Macaca fascicularis SRP9 Signal recognition particle 9 kDa protein

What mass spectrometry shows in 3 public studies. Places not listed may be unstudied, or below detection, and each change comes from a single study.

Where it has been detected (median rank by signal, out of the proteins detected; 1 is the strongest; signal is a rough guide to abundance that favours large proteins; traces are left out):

cerebral cortex	no. 2000 of 5300 (1 study)
liver	no. 1900 of 4300 (1 study)
spinal cord	no. 2400 of 5200 (1 study)

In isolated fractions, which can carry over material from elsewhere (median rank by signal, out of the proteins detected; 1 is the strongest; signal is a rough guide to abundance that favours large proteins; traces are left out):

cerebral cortex, synaptosomes	no. 1500 of 7900 (1 study)